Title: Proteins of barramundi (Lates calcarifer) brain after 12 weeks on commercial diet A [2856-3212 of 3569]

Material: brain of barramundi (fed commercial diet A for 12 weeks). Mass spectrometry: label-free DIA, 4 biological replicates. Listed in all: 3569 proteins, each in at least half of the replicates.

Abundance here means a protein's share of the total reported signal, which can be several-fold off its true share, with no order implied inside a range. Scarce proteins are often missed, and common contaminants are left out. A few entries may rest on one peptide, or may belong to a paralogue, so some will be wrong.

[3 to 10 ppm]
  A0A4W6BQZ2 Ca2+-dependent activator protein for secretion a
  A0A4W6BXN5 Tyrosine-protein kinase receptor (EC 2.7.10.1)
  A0A4W6BYR7 Phosphodiesterase (EC 3.1.4.-)
  A0A4W6BYT8 Si:dkeyp-27e10.3
  A0A4W6BZH2 EARP complex and GARP complex interacting protein 1
  A0A4W6C1B9 SEC7 domain-containing protein
  A0A4W6C2B2 Kinesin-like protein
  A0A4W6C497 guanylate cyclase (EC 4.6.1.2)
  A0A4W6CFE9 LBH domain-containing protein
  A0A4W6CFK6 Phosphatase and actin regulator 4
  A0A4W6CI20 sphingomyelin phosphodiesterase (EC 3.1.4.12)
  A0A4W6CIJ4 ArfGAP with SH3 domain, ankyrin repeat and PH domain 1a
  A0A4W6CR94 Copine IVb
  A0A4W6CUE8 MAP7 domain containing 2a
  A0A4W6D2U5 Neuronal pentraxin receptor a
  A0A4W6D6I8 Peptidyl-prolyl cis-trans isomerase (PPIase) (EC 5.2.1.8)
  A0A4W6DFE9 Si:dkey-27m7.4
  A0A4W6DJ53 AHNAK nucleoprotein
  A0A4W6DKN8 Acidic leucine-rich nuclear phosphoprotein 32 family member
  A0A4W6DNN8 Regulator of microtubule dynamics protein 3 (Protein FAM82A2) (Protein FAM82C)
  A0A4W6DRF1 Zgc:162200
  A0A4W6DT66 Si:ch211-168d1.3
  A0A4W6DYU4 Si:dkeyp-120h9.1
  A0A4W6E1S2 Protein phosphatase 4 regulatory subunit 1
  A0A4W6E365 Anion exchange protein
  A0A4W6E719 AIG1-type G domain-containing protein
  A0A4W6EAI6 Regulator of G protein signaling 12a
  A0A4W6ED83 Myosin X, like 1
  A0A4W6EFY1 Metalloendopeptidase (EC 3.4.24.-)
  A0A4W6EPV3 Calx-beta domain-containing protein
  A0A4W6EZZ3 Sterile alpha motif domain containing 14
  A0A4W6F348 Si:dkeyp-69e1.8
  A0A4W6F5T7 Synaptic vesicle glycoprotein 2Bb
  A0A4W6F7I0 Immunoglobulin subtype domain-containing protein
  A0A4W6FQ17 Uncharacterized protein
  A0A4W6G311 Epidermal growth factor receptor pathway substrate 15
  A0A4W6G386 MAP7 domain containing 2b
  A0A4W6G7X0 Drebrin 1
  A0A4W6G9A5 Alpha glucosidase 2
  A0A4W6GA66 Paralemmin 2
  AAMDC Adipogenesis associated, Mth938 domain containing
  AARS2 Alanine--tRNA ligase (EC 6.1.1.7)
  ABHD17A Abhydrolase domain containing 17A, depalmitoylase (Alpha/beta hydrolase domain-containing protein 17A)
  ALG5 dolichyl-phosphate beta-glucosyltransferase (EC 2.4.1.117)
  ALS2 Alsin Rho guanine nucleotide exchange factor ALS2
  ANKS1A Ankyrin repeat and sterile alpha motif domain containing 1A
  ANO2 Anoctamin
  APBA1 Amyloid beta precursor protein binding family A member 1
  APOBEC2 Apolipoprotein B mRNA editing enzyme, catalytic polypeptide-like 2b (C->U-editing enzyme APOBEC-2b)
  apoc2 Apolipoprotein C-II (Apo-CII) (ApoC-II) (Apolipoprotein C2)
  ARAP1 Arf-GAP with Rho-GAP domain, ANK repeat and PH domain-containing protein 1 isoform X3 (ArfGAP with RhoGAP domain, ankyrin repeat and PH domain 1)
  arf2b ADP-ribosylation factor
  ARFGEF1 ADP ribosylation factor guanine nucleotide exchange factor 1 (Brefeldin A-inhibited guanine nucleotide-exchange protein 1 isoform X1)
  ARG1 Arginase (EC 3.5.3.1)
  ARHGAP21 Rho GTPase activating protein 21
  ARHGAP44 Rho GTPase activating protein 44
  ARHGEF12 Rho guanine nucleotide exchange factor 12
  AS3MT Arsenite methyltransferase (EC 2.1.1.137)
  atp6ap1lb ATPase H+ transporting accessory protein 1 like b
  ATP6AP2 Renin receptor (ATPase H(+)-transporting lysosomal accessory protein 2) (ATPase H(+)-transporting lysosomal-interacting protein 2) (Renin/prorenin receptor)
  brinp2 BMP/retinoic acid-inducible neural-specific protein 2 (Bone morphogenetic protein/retinoic acid inducible neural-specific 2)
  BROX BRO1 domain-containing protein BROX (BRO1 domain- and CAAX motif-containing protein)
  C2orf69 Chromosome 2 open reading frame 69 (Mitochondrial protein C2orf69 homolog)
  c4b Complement 4B (Chido blood group)
  C9orf72 C9orf72-SMCR8 complex subunit (Guanine nucleotide exchange factor C9orf72 homolog)
  CACNG2 Voltage-dependent calcium channel gamma-2 subunit
  camkvl CaM kinase-like vesicle-associated, like
  CBARP CACN subunit beta associated regulatory protein
  CCDC6 Coiled-coil domain containing 6a
  CDK5RAP3 CDK5 regulatory subunit associated protein 3
  CDS1 Phosphatidate cytidylyltransferase (EC 2.7.7.41)
  CEP170B Centrosomal protein 170B
  chmp5a Charged multivesicular body protein 5 (Chromatin-modifying protein 5)
  clmpb CXADR-like membrane protein
  CLSTN3 Calsyntenin-3
  CMAS N-acylneuraminate cytidylyltransferase (EC 2.7.7.43)
  CNNM4 Metal transporter
  COA7 Cytochrome c oxidase assembly factor 7
  COASY CoA synthase
  commd6 COMM domain-containing protein 6
  commd9 COMM domain containing 9 (COMM domain-containing protein 9 isoform X1)
  COPS2 COP9 signalosome complex subunit 2 (COP9 signalosome subunit 2)
  CPLX2 Complexin-2
  CPNE9 Copine family member 9
  cpsf6 Cleavage and polyadenylation specificity factor subunit 6
  CRTC3 CREB regulated transcription coactivator 3 (CREB-regulated transcription coactivator 3 isoform X2)
  CSDC2 Cold shock domain containing C2, RNA binding a (Cold shock domain-containing protein C2a)
  CSNK1G1 non-specific serine/threonine protein kinase (EC 2.7.11.1)
  csnk2a2b Casein kinase II subunit alpha'
  CTCF Protein hunchback
  CTNNBL1 Catenin, beta like 1
  CTNND2 Catenin (cadherin-associated protein), delta 2b
  CTSB Cathepsin B (EC 3.4.22.1)
  CUL2 Cullin 2
  CYTH1 Cytohesin 1a (Cytohesin-1a isoform X3)
  DCUN1D2 DCN1-like protein (Defective in cullin neddylation protein 1-like protein)
  DCUN1D3 DCN1-like protein (Defective in cullin neddylation protein 1-like protein)
  DDC Aromatic-L-amino-acid decarboxylase (EC 4.1.1.28) (DOPA decarboxylase)
  DDHD1 DDHD domain containing 1b (Phospholipase DDHD1b)
  DDX5 RNA helicase (EC 3.6.4.13)
  DDX6 RNA helicase (EC 3.6.4.13) (DEAD box protein 6)
  DEF6 DEF6 guanine nucleotide exchange factor a (Differentially expressed in FDCP 6 homolog isoform X1)
  DGKQ Diacylglycerol kinase (DAG kinase) (EC 2.7.1.107)
  DIAPH2 Diaphanous related formin 2
  DKC1 H/ACA ribonucleoprotein complex subunit DKC1 (Dyskerin)
  DNAJC2 DnaJ homolog subfamily C member 2
  DPY19L3 Dpy-19 like C-mannosyltransferase 3
  DTD1 D-aminoacyl-tRNA deacylase (EC 3.1.1.96)
  DUSP19 Dual specificity phosphatase 19b (Dual specificity protein phosphatase 19)
  DYNLL2 Dynein light chain
  ECE2 endothelin-converting enzyme 1 (EC 3.4.24.71)
  EDC4 Enhancer of mRNA-decapping protein 4
  EFHD1 EF-hand domain family, member D1
  EIF1AX Eukaryotic translation initiation factor 4C
  EIF2B2 Translation initiation factor eIF2B subunit beta (eIF2B GDP-GTP exchange factor subunit beta)
  EIF4G2 Eukaryotic translation initiation factor 4 gamma 2
  ELAVL3 ELAV-like protein
  ELFN2 Extracellular leucine rich repeat and fibronectin type III domain containing 2 (Protein phosphatase 1 regulatory subunit 29)
  EMC2 ER membrane protein complex subunit 2
  EMC3 ER membrane protein complex subunit 3
  EPN2 Epsin 2 (Epsin-2 isoform X3)
  ERAP1 Aminopeptidase (EC 3.4.11.-)
  ERC2 ELKS/RAB6-interacting/CAST family member 2
  ewsr1b EWS RNA-binding protein 1b
  EXOC6B Exocyst complex component
  FAM114A2 Family with sequence similarity 114 member A2 (Protein FAM114A2 isoform X1)
  fam210b Family with sequence similarity 210 member B (Protein FAM210B, mitochondrial)
  FAT2 FAT atypical cadherin 2
  FBLN1 Fibulin-1
  FBXW11 F-box and WD repeat domain containing 11a
  FMN2 Formin 2
  FNBP1 Formin binding protein 1
  FYN Tyrosine-protein kinase (EC 2.7.10.2)
  GABRG2 Gamma-aminobutyric acid receptor subunit gamma-2 (GABA(A) receptor subunit gamma-2)
  GATAD2B GATA zinc finger domain containing 2B (Transcriptional repressor p66-beta)
  GCDH Glutaryl-CoA dehydrogenase, mitochondrial (EC 1.3.8.6)
  GCN1 GCN1 activator of EIF2AK4
  gcshb Glycine cleavage system H protein
  GFUS GDP-L-fucose synthase (EC 1.1.1.271) (GDP-4-keto-6-deoxy-D-mannose-3,5-epimerase-4-reductase)
  GGPS1 Geranylgeranyl diphosphate synthase 1 (Geranylgeranyl pyrophosphate synthase)
  GGT7 Glutathione hydrolase (EC 2.3.2.2) (EC 3.4.19.13) (Gamma-glutamyltransferase) (Gamma-glutamyltranspeptidase)
  GLG1 Golgi apparatus protein 1
  GLYR1 Cytokine-like nuclear factor N-PAC (Glyoxylate reductase 1 homolog) (Nuclear protein NP60) (Putative oxidoreductase GLYR1)
  GNA13 G protein subunit alpha 13 (Guanine nucleotide-binding protein subunit alpha-13b)
  GNG2 Guanine nucleotide-binding protein subunit gamma
  GNL1 Guanine nucleotide-binding protein-like 1
  GORASP2 Golgi reassembly-stacking protein 2
  grk5l G protein-coupled receptor kinase (EC 2.7.11.-)
  GYS1 Glycogen [starch] synthase (EC 2.4.1.11)
  HDGF Heparin binding growth factor
  HEATR5B HEAT repeat containing 5B
  HECW2 HECT-type E3 ubiquitin transferase (EC 2.3.2.26)
  HERC4 HECT and RLD domain containing E3 ubiquitin protein ligase 4
  HEXD beta-N-acetylhexosaminidase (EC 3.2.1.52)
  HID1 HID1 domain containing
  HINT2 Histidine triad nucleotide binding protein 2
  HMOX2 heme oxygenase (biliverdin-producing) (EC 1.14.14.18)
  HSPA13 Heat shock 70 kDa protein 13 (Stress-70 protein chaperone microsome-associated 60 kDa protein)
  HYI Hydroxypyruvate isomerase
  ifi30a Gamma-interferon-inducible lysosomal thiol reductase (EC 1.8.-.-) (Gamma-interferon-inducible protein IP-30)
  ILK Scaffold protein ILK (ILK-1) (ILK-2) (Inactive integrin-linked kinase) (p59ILK)
  INPP5K Inositol polyphosphate 5-phosphatase Ka isoform X4 (Inositol polyphosphate-5-phosphatase Ka)
  itgb2 Integrin beta
  ITM2A Integral membrane protein 2
  jpt1 Jupiter microtubule associated homolog 1
  JPT2 Jupiter microtubule associated homolog 2
  KCNA1 Potassium voltage-gated channel subfamily A member 1
  KCNMA1 BK channel
  KIDINS220 Kinase D-interacting substrate 220b
  KIF3A Kinesin-like protein
  L2HGDH L-2-hydroxyglutarate dehydrogenase, mitochondrial (EC 1.1.99.2)
  LACTB2 Endoribonuclease LACTB2 (Beta-lactamase-like protein 2)
  LASP1 LIM and SH3 domain protein 1
  LIMCH1 LIM and calponin homology domains 1
  LMNA Lamin A
  LOC108873042 Cyclin Y-like 1 (Cyclin-Y-like protein 1)
  LOC108874240 High mobility group protein B2
  LOC108875858 Lysozyme g (EC 3.2.1.17) (1,4-beta-N-acetylmuramidase)
  LOC108878390 Lectin, mannose-binding 2-like b (VIP36-like protein)
  LOC108879338 NACHT, LRR and PYD domains-containing protein 3-like isoform X1
  LOC108880285 Sulfotransferase (EC 2.8.2.-)
  LOC108880357 Protein AMBP-like
  LOC108880472 Neuroligin-4, X-linked
  LOC108880783 Parvalbumin
  LOC108883853 Transferrin receptor protein 1
  LOC108884107 small monomeric GTPase (EC 3.6.5.2)
  LOC108884542 Integrin alpha-L
  LOC108885166 Alcohol dehydrogenase class-3 (Zgc:77938)
  LOC108888351 non-specific serine/threonine protein kinase (EC 2.7.11.1)
  LOC108889624 Extracellular matrix protein 1
  LOC108894218 RAB8B, member RAS oncogene family (Ras-related protein Rab-8B)
  LOC108895691 Glutamate dehydrogenase 1, mitochondrial (EC 1.4.1.3)
  LOC108897696 Leucine-rich repeat-containing protein 49 isoform X1
  LOC108900060 Activated leukocyte cell adhesion molecule a
  LOC108900558 TSC22 domain family protein 1
  LRBA LPS responsive beige-like anchor protein
  LSM3 U6 snRNA-associated Sm-like protein LSm3
  LZTFL1 Leucine zipper transcription factor-like protein 1
  map2k2b Dual specificity mitogen-activated protein kinase kinase 2 (ERK activator kinase 2) (MAPK/ERK kinase 2)
  MARCHF5 E3 ubiquitin-protein ligase MARCHF5
  MEAK7 MTOR-associated protein MEAK7 (TBC/LysM-associated domain-containing protein 1) (TLD domain-containing protein 1)
  MEMO1 Protein MEMO1 (Mediator of ErbB2-driven cell motility 1)
  mia2 Melanoma inhibitory activity protein 2 isoform X5
  MIB1 RING-type E3 ubiquitin transferase (EC 2.3.2.27)
  MINDY2 Ubiquitin carboxyl-terminal hydrolase (EC 3.4.19.12)
  MRPS2 28S ribosomal protein S2, mitochondrial (Mitochondrial ribosomal protein S2)
  MSI1 Musashi RNA binding protein 1
  MTFP1 Mitochondrial fission process protein 1 (Mitochondrial 18 kDa protein)
  MTMR1 phosphatidylinositol-3,5-bisphosphate 3-phosphatase (EC 3.1.3.95)
  MTMR9 Myotubularin related protein 9
  MTOR Serine/threonine-protein kinase TOR (EC 2.7.11.1)
  MTX3 Metaxin
  MYDGF Myeloid-derived growth factor
  MYO18A Myosin XVIIIA
  MYOF Myoferlin
  nacad NAC alpha domain containing
  NADK2 NAD kinase 2, mitochondrial (EC 2.7.1.23) (NAD kinase domain-containing protein 1, mitochondrial)
  NCSTN Nicastrin
  NDUFAB1 Acyl carrier protein
  NDUFAF3 NADH dehydrogenase [ubiquinone] 1 alpha subcomplex assembly factor 3
  NDUFB5 NADH dehydrogenase [ubiquinone] 1 beta subcomplex subunit 5, mitochondrial (Complex I-SGDH) (NADH-ubiquinone oxidoreductase SGDH subunit)
  NHLRC2 NHL repeat containing 2
  NID1 Nidogen 1
  NIF3L1 NIF3-like protein 1
  nlgn3b Neuroligin 3b (Neuroligin-3b isoform X2)
  NONO Non-POU domain containing, octamer-binding (Non-POU domain-containing octamer-binding protein)
  NOP58 NOP58 ribonucleoprotein homolog (yeast)
  NOS1 Nitric oxide synthase (EC 1.14.13.39)
  nppcl C-type natriuretic peptide-like (Natriuretic peptide C-like)
  NRDC Nardilysin b (N-arginine dibasic convertase)
  NRSN1 Neurensin-1
  NT5C1A 5'-nucleotidase, cytosolic IA
  NUCB1 Nucleobindin-1
  NUCKS1 Nuclear casein kinase and cyclin-dependent kinase substrate 1a (Nuclear ubiquitous casein and cyclin-dependent kinase substrate 1a)
  OMP Olfactory marker protein a
  ORMDL1 ORM1-like protein
  PACS2 Phosphofurin acidic cluster sorting protein 2
  PCDH11Y Protocadherin 11 Y-linked (Protocadherin-11 X-linked isoform X1)
  PCSK1 Neuroendocrine convertase 1 (EC 3.4.21.93) (Prohormone convertase 1) (Proprotein convertase 1)
  PCSK2 Neuroendocrine convertase 2 (EC 3.4.21.94) (Prohormone convertase 2) (Proprotein convertase 2)
  PDCL Phosducin-like
  PDE12 Phosphodiesterase 12
  pecam1a Platelet endothelial cell adhesion molecule
  PEX19 Peroxisomal biogenesis factor 19 (Peroxin-19) (Peroxisomal farnesylated protein)
  PFDN4 Prefoldin subunit 4
  PFKL ATP-dependent 6-phosphofructokinase (ATP-PFK) (Phosphofructokinase) (EC 2.7.1.11) (Phosphohexokinase)
  PGGT1B Geranylgeranyl transferase type-1 subunit beta (EC 2.5.1.59) (Geranylgeranyl transferase type I subunit beta)
  pglyrp2 N-acetylmuramoyl-L-alanine amidase (Peptidoglycan recognition protein 2)
  PIK3C3 Phosphatidylinositol 3-kinase catalytic subunit type 3 (EC 2.7.1.137)
  PIP4K2C Phosphatidylinositol 5-phosphate 4-kinase type-2 gamma (EC 2.7.1.149) (Phosphatidylinositol 5-phosphate 4-kinase type II gamma)
  PIPOX Peroxisomal sarcosine oxidase (Pipecolic acid oxidase)
  PISD Phosphatidylserine decarboxylase proenzyme, mitochondrial (EC 4.1.1.65)
  PKLR Pyruvate kinase (EC 2.7.1.40)
  PLCD3 Phosphoinositide phospholipase C (EC 3.1.4.11)
  PLD2 Phospholipase (EC 3.1.4.4)
  PLGRKT Plasminogen receptor (KT) isoform X1 (Plasminogen receptor, C-terminal lysine transmembrane protein)
  PMM2 Phosphomannomutase (EC 5.4.2.8)
  POSTN Periostin, osteoblast specific factor b
  PPCS Phosphopantothenate--cysteine ligase (Phosphopantothenoylcysteine synthetase)
  ppdpfb Pancreatic progenitor Cell differentiation and proliferation factor B
  ppp1r12c Protein phosphatase 1 regulatory subunit
  PPP1R21 Protein phosphatase 1 regulatory subunit 21
  PPP1R9A Protein phosphatase 1 regulatory subunit 9A
  PPP6C Serine/threonine-protein phosphatase (EC 3.1.3.16)
  PREX1 Phosphatidylinositol-3,4,5-trisphosphate dependent Rac exchange factor 1
  PRKAG1 5'-AMP-activated protein kinase subunit gamma-1
  PRPF19 Pre-mRNA-processing factor 19 (EC 2.3.2.27)
  PRPF6 Pre-mRNA-processing factor 6 (PRP6 homolog) (U5 snRNP-associated 102 kDa protein)
  psmg1 Proteasome assembly chaperone 1
  PTEN Phosphatidylinositol 3,4,5-trisphosphate 3-phosphatase and dual-specificity protein phosphatase PTEN
  PTN Pleiotrophin (PTN)
  PTPRO Protein tyrosine phosphatase receptor type O
  PTRH2 peptidyl-tRNA hydrolase (EC 3.1.1.29)
  RAB35 RAB35, member RAS oncogene family b (Ras-related protein Rab-35b isoform X1)
  RAE1 Rae1 protein homolog (mRNA-associated protein mrnp 41)
  RALGAPA1 Ral GTPase activating protein catalytic subunit alpha 1
  RANBP9 Ran-binding protein 9
  RANGAP1 RAN GTPase activating protein 1a
  RAPGEF1 Rap guanine nucleotide exchange factor (GEF) 1b (Rap guanine nucleotide exchange factor 1b isoform X9)
  RAPGEF2 Rap guanine nucleotide exchange factor 2
  RASGRF2 Ras protein specific guanine nucleotide releasing factor 2
  RBP1 Retinol binding protein 1, cellular, tandem duplicate 1
  RIMS1 Regulating synaptic membrane exocytosis 1
  RPL32 60S ribosomal protein L32
  RRBP1 Ribosome binding protein 1a
  s100w S100 calcium binding protein W
  SBDS Ribosome maturation protein SBDS
  SCAMP1 Secretory carrier-associated membrane protein (Secretory carrier membrane protein)
  scdb stearoyl-CoA 9-desaturase (EC 1.14.19.1)
  SCN2B Sodium channel subunit beta-2 isoform X1 (Sodium channel, voltage-gated, type II, beta)
  SCYL1 N-terminal kinase-like protein (SCY1-like protein 1)
  SESN1 Sestrin 1 (Sestrin-1 isoform X2)
  SH3BGR SH3 domain binding glutamate-rich protein (SH3 domain-binding glutamic acid-rich protein isoform X4)
  SH3GL1 Endophilin-A2 (Endophilin-2)
  SHANK2 SH3 and multiple ankyrin repeat domains 2
  si:ch211-215k15.4 Si:ch211-215k15.4
  SIK3 non-specific serine/threonine protein kinase (EC 2.7.11.1)
  SIPA1 Signal-induced proliferation-associated 1 (Signal-induced proliferation-associated protein 1 isoform X1)
  SKIC8 Superkiller complex protein 8 (WD repeat-containing protein 61)
  slc25a18 Mitochondrial glutamate carrier 1 isoform X1 (Solute carrier family 25 member 18)
  SLC30A9 Proton-coupled zinc antiporter SLC30A9, mitochondrial (Solute carrier family 30 member 9) (Zinc transporter 9)
  SLC6A5 Transporter
  SLC6A6 Transporter
  SMARCA1 SNF2 related chromatin remodeling ATPase 5
  SMYD5 Protein-lysine N-trimethyltransferase SMYD5
  SNRPD3 Small nuclear ribonucleoprotein Sm D3 (Sm-D3) (snRNP core protein D3)
  SNX3 Sorting nexin-3
  SPATA20 Spermatogenesis associated 20
  SRGAP2B SLIT-ROBO Rho GTPase activating protein 2
  srprb Signal recognition particle receptor subunit beta
  SSH1 protein-serine/threonine phosphatase (EC 3.1.3.16)
  SSR3 Translocon-associated protein subunit gamma (Signal sequence receptor subunit gamma)
  STIM1 Stromal interaction molecule 1a
  STRA6 Receptor for retinol uptake STRA6
  STRADA STE20-related kinase adapter protein alpha (STE20-related adapter protein)
  SULT1C4 Sulfotransferase (EC 2.8.2.-)
  SUOX sulfite oxidase (EC 1.8.3.1)
  SUPV3L1 ATP-dependent RNA helicase SUPV3L1, mitochondrial (EC 3.6.4.13) (Suppressor of var1 3-like protein 1)
  SYNGR1 Synaptogyrin
  TBC1D10B TBC1 domain family, member 10b
  TBC1D8B TBC1 domain family member 8B
  TBRG4 FAST kinase domain-containing protein 4 (Protein TBRG4) (Transforming growth factor beta regulator 4)
  TCEA1 Transcription elongation factor
  TCP11L1 T-complex 11, testis-specific-like 1 (T-complex protein 11-like protein 1)
  TENM2 Teneurin transmembrane protein 2
  TES Testis derived transcript (3 LIM domains)
  TIMM29 Mitochondrial import inner membrane translocase subunit Tim29 (Translocase of inner mitochondrial membrane 29)
  TIMM44 Translocase of inner mitochondrial membrane 44 homolog (yeast)
  TIMM50 Mitochondrial import inner membrane translocase subunit TIM50
  TJP1 Tight junction protein 1
  TM9SF3 Transmembrane 9 superfamily member
  TMED8 Protein TMED8 (Transmembrane p24 trafficking protein 8)
  TMEM169 Transmembrane protein 169
  tmem276b Si:ch211-150g13.3 (Transmembrane protein 178B)
  TNPO3 Transportin 3
  tomm40l Mitochondrial import receptor subunit TOM40B (Translocase of outer mitochondrial membrane 40 homolog, like)
  TPR Translocated promoter region b, nuclear basket protein
  TPRKB EKC/KEOPS complex subunit TPRKB (Tp53rk binding protein)
  TRAPPC11 Trafficking protein particle complex subunit 11
  TRARG1 Trafficking regulator of GLUT4 (SLC2A4) 1 (Trafficking regulator of GLUT4 1)
  TRIM36 Tripartite motif containing 36
  TRIM67 Tripartite motif containing 67 (Tripartite motif-containing protein 67 isoform X1) (Tripartite motif-containing protein 67 isoform X2)
  trnau1apb tRNA selenocysteine-associated protein 1
  tsc22d2 TSC22 domain family 2 (TSC22 domain family protein 2 isoform X2)
  TTC27 Tetratricopeptide repeat protein 27
  UBAP1 Ubiquitin-associated protein 1
  UBXN1 UBX domain protein 1
  unm_hu7910 Aspartate beta-hydroxylase
  VAMP3 Vesicle associated membrane protein 3
  VPS52 Vacuolar protein sorting-associated protein 52 homolog
  WASHC5 WASH complex subunit 5 (WASH complex subunit strumpellin)
  WDR81 WD repeat domain 81 (WD repeat-containing protein 81)
  ZC3H15 Zinc finger CCCH domain-containing protein 15
  zgc:110239 Zgc:123103
  zgc:174895 adenine phosphoribosyltransferase (EC 2.4.2.7)
  ZMPSTE24 CAAX prenyl protease (EC 3.4.24.84)
  znf576.2 Zinc finger protein 576.2